**Arhgap30 – Rho GTPase-activating protein 30, Mus musculus [Q640N3]**

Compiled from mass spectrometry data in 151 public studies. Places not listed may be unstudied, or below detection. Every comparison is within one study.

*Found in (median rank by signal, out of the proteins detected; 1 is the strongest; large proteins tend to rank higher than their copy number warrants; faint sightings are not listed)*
mast cells | no. 230 of 6600 (1 study)
activated CD4+ T cells | no. 660 of 4600 (2 studies, 540 to 770)
blood myeloid cells | no. 830 of 6000 (1 study)
spleen B cells | no. 930 of 5900 (2 studies, 840 to 1000)
B cells | no. 1100 of 6800 (2 studies, 1000 to 1200)
naive CD8+ T cells | no. 1000 of 4700 (2 studies, 970 to 1100)
naive CD4+ T cells | no. 960 of 3800 (3 studies, 740 to 1500)
spinal cord macrophages | no. 1400 of 8400 (1 study)
MutuDC cells | no. 1300 of 6400 (1 study)
lymph node T cells | no. 1300 of 7000 (1 study)
cytotoxic T cells | no. 1400 of 6600 (5 studies, 1200 to 1900)
bone marrow inflammatory monocytes | no. 1400 of 6700 (1 study)
activated B cells | no. 1500 of 7800 (2 studies, 1400 to 1600)
Th2 cells | no. 1500 of 7200 (2 studies, 1300 to 1700)
induced regulatory T cells | no. 1100 of 3800 (1 study)
RAW264.7 cells (Mus musculus with Streptococcus suis) | no. 1000 of 2800 (1 study)
marginal zone B cells | no. 1400 of 4900 (1 study)
splenic marginal zone B cells | no. 1400 of 4900 (1 study)
alveolar macrophages | no. 1300 of 4000 (1 study)
ML-1 cells | no. 1700 of 7000 (1 study)
natural killer cells | no. 1400 of 4600 (2 studies, 1400 to 1500)
T cells | no. 1700 of 6100 (3 studies, 1500 to 2000)
AML cells | no. 1600 of 5600 (1 study)
bone marrow-derived macrophages | no. 1700 of 6100 (9 studies, middle half 1400 to 1900)
thymus | no. 2000 of 7800 (3 studies, 1100 to 2400)
peritoneal exudate cells | no. 1500 of 4700 (1 study)
CD4+ T cells | no. 1800 of 6600 (8 studies, middle half 1400 to 2200)
activated splenocytes | no. 1600 of 5000 (1 study)
γδT17 cells | no. 1800 of 6100 (1 study)
spleen | no. 1800 of 6300 (10 studies, middle half 1600 to 2500)
CD8+ T cells | no. 1900 of 6500 (14 studies, middle half 1600 to 2200)
bone marrow neutrophils | no. 1500 of 4000 (3 studies, 1100 to 1500)
Th17 cells | no. 1700 of 4600 (2 studies, 1300 to 2000)
bone marrow monocytes | no. 1600 of 4100 (1 study)
T-cell blasts | no. 1600 of 4100 (1 study)
splenic red pulp macrophages | no. 2000 of 6400 (1 study)
lineage-negative bone marrow cells | no. 1600 of 4000 (1 study)
microglia | no. 2000 of 6300 (7 studies, 1500 to 2800)
peritoneal macrophages | no. 2100 of 6800 (1 study)
synovial fluid cells | no. 1500 of 3100 (1 study)
peritoneal mast cells | no. 1800 of 4700 (1 study)
blood progenitor cells | no. 2500 of 8300 (1 study)
preosteoclasts | no. 2000 of 5600 (1 study)
RAW264.7 cells | no. 2000 of 5100 (4 studies, 1300 to 2900)
lung neutrophils | no. 1700 of 4000 (2 studies, 1600 to 1900)
kidney abscess (Mus musculus with Staphylococcus aureus) | no. 1300 of 2100 (1 study)
spleen T cells | no. 1600 of 3300 (1 study)
IMG microglial cells | no. 2500 of 7700 (2 studies)
BMA3.1A7 cells | no. 2100 of 5500 (1 study)
immortalized bone marrow-derived macrophages | no. 1900 of 4400 (5 studies, 880 to 2800)
cultured microglia | no. 2500 of 7000 (1 study)
Hoxb8-derived macrophages | no. 2100 of 5100 (2 studies, 1900 to 2400)
E0771 cells | no. 2300 of 6000 (1 study)
bone marrow pro/pre-B cells | no. 2000 of 4200 (1 study)
J774A.1 cells | no. 2400 of 5900 (1 study)
bone marrow | no. 2700 of 7600 (2 studies, 2400 to 3100)
Hoxb8-derived neutrophils | no. 2000 of 3900 (1 study)
bone marrow-derived dendritic cells | no. 1800 of 3200 (1 study)
blood basophils | no. 2000 of 3700 (1 study)
pelvis | no. 2600 of 6100 (1 study)
immortalized macrophages | no. 2000 of 3400 (2 studies, 1100 to 2900)
femur | no. 2700 of 6200 (1 study)
forearm bone | no. 2800 of 6400 (1 study)
B16 cells | no. 2700 of 5600 (1 study)
MH22a cells | no. 3000 of 6300 (1 study)
gonadal white adipocytes | no. 3400 of 7600 (1 study)
liver-recruited macrophages | no. 2800 of 4600 (1 study)
Hoxb8 progenitor cells | no. 2900 of 4800 (1 study)
LLC cells | no. 3100 of 5500 (1 study)
hematopoietic progenitor cells | no. 3500 of 6600 (1 study)
BV-2 cells | no. 3500 of 6200 (3 studies, 2600 to 4200)
B16-F10 cells | no. 3900 of 7400 (1 study)
Ba/F3 cells | no. 3300 of 5300 (2 studies, 3300 to 3400)
lung | no. 4000 of 7400 (6 studies, 3600 to 6800)
cancer-associated fibroblasts | no. 3400 of 5500 (1 study)
cortical GFP-negative cells | no. 3200 of 4700 (1 study)
N9 microglia | no. 3800 of 6300 (1 study)
visceral adipose tissue | no. 4700 of 8700 (1 study)
liver | no. 5000 of 8200 (4 studies, 3500 to 5900)
subcutaneous adipose tissue | no. 5500 of 8700 (1 study)

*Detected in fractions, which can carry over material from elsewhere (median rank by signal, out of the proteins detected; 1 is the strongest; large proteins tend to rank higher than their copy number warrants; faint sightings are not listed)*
T-cell blasts, T-cell immunological synaptosomes | no. 330 of 3300 (1 study)
bone marrow neutrophils, neutrophil extracellular traps | no. 890 of 4600 (1 study)
bone marrow, cytoplasm | no. 1400 of 7300 (1 study)
bone marrow, membranes | no. 2400 of 8500 (1 study)

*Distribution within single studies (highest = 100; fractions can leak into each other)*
brain 100, kidney 10, liver 4
thymus 100, spleen 94, lung 12

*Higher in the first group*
DSS colitis day 10 vs healthy, in decellularized extracellular matrix of colon from mice: 2x (n=5)
DSS colitis day 80 vs healthy, in decellularized extracellular matrix of colon from mice: 2.7x (n=5)
treated vs untreated, in distal colon of mice: 1.6x (n=8)
day 4 neutrophils vs day 0 progenitors, control cells, in neutrophils differentiated from mouse Hoxb8 cells for 4 days vs mouse Hoxb8 cell-derived progenitors, before differentiation: 1.9x (n=3)
Pam3CSK4 priming then transfected Kdo2-lipid A vs untreated, in immortalized bone-marrow-derived macrophages from mice: 1.5x (n=3)
liver-specific Uox knockout vs control, in kidney of mice with hepatocyte-specific Uox deletion and control mice: 2.7x (n=6)
AML1-ETO-driven vs MLL-AF9-driven leukemia, in leukemia stem cell-enriched GFP+Kit+ bone marrow cells from mice transplanted with LSK cells transduced with an oncogene: 2.2x (n=4)
CDAHFD vs regular chow, in liver of mice: 2.8x (n=6)
CCl4 vs olive oil control, in liver of male C57BL/6 mice: 1.5x (n=3)
hepatocyte-specific Atg7 knockout vs control, in cytoplasmic fraction of livers from 3-month-old C57BL/6 mice: 48x
bleomycin-induced fibrosis at day 28 vs healthy day 0, in lung tissue of mice: 1.6x (n=4)
treated vs untreated, in proximal colon of mice: 1.6x (n=8)
Pkp2 conditional knockout vs control, in right ventricle of mice: 1.7x (n=5)
imiquimod with vehicle gel vs vehicle gel only, in back skin of adult mice: 2.7x (n=6)
4 weeks vs 1 week of age, in spleen of C57BL/6J mice: 2.9x (n=10)

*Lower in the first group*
activated vs naive, in primary B cells from mouse lymph nodes: 1.5x (n=3)
anti-IgM + anti-CD40 (40 h) vs naive, in B cells purified from lymph nodes of adult C57BL/6 mice: 1.6x (n=3)
anti-IgM + anti-CD40 + IL-4 (40 h) vs naive, in B cells purified from lymph nodes of adult C57BL/6 mice: 1.9x (n=3)
anti-IgM + IL-4 (40 h) vs naive, in B cells purified from lymph nodes of adult C57BL/6 mice: 1.6x (n=3)
CD3/CD28 activation for 24 h vs non-stimulated, empty vector, in primary CD4+ T cells from mice transduced with an empty vector: 1.8x (n=4)
CD3/CD28 activation for 48 h vs non-stimulated, empty vector, in primary CD4+ T cells from mice transduced with an empty vector: 1.8x (n=4)
CD3/CD28 stimulation for 48 h vs not stimulated, Foxk1 knockout, in CD8+ T cells from wild-type mice: 1.9x (n=4)
APP NL-G-F knock-in vs wild type, 12 months old, in CD11b-positive microglia isolated from cerebrum of mice: 1.7x (n=3)
cligosiban vs vehicle gel, both with imiquimod, in back skin of adult mice: 1.6x (n=6)

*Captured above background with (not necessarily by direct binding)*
10 µM sterculic acid vs vehicle, both after 100 ng/mL LPS for 24 h, in streptavidin pull-downs of biotin-tetrazine clicked proteins from mouse DC2.4 dendritic cells: 2.5x (n=3)

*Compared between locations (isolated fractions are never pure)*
GFP-positive interneurons vs GFP-negative cells, both sham, in Mus musculus: 9.7x higher (n=6)
kidney vs brain, in Mus musculus: 10x lower (n=2)
TIS vs parental cell lysate, in Mus musculus T-cell blasts: 16x higher (n=3)
exosomes vs parental cell lysate, in Mus musculus T-cell blasts: 2.8x higher (n=3)

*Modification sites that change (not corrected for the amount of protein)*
S722 phosphorylation (Q640N3): JAK2 V617F vs wild-type JAK2, both untreated, in mouse Ba/F3 pro-B cells expressing JAK2: quantified only in WT untreated (n=4)
S875 phosphorylation (Q640N3): EPO vs untreated, wild-type JAK2, in mouse Ba/F3 pro-B cells expressing JAK2: 1.7x lower (n=4)
S966 phosphorylation (Q640N3): JAK2 V617F vs wild-type JAK2, both untreated, in mouse Ba/F3 pro-B cells expressing JAK2: quantified only in WT untreated (n=4)
S966 phosphorylation (Q640N3): Ybx1 shRNA knockdown vs non-targeting shRNA, in mouse Ba/F3 pro-B cells expressing JAK2 V617F: 1.8x higher (n=4)